Title: Ubiquitin carboxyl-terminal hydrolase (Uchl5) in Cricetulus griseus

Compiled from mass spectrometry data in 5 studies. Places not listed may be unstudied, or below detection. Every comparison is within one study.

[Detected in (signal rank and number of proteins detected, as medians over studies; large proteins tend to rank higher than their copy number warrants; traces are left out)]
  CHO-K1 cells [rank 640 of 3700 (4 studies, 480 to 790)]
  CHO-K1GS cells [rank 870 of 4700 (1 study)]
  CHO cells [rank 680 of 1100 (1 study)]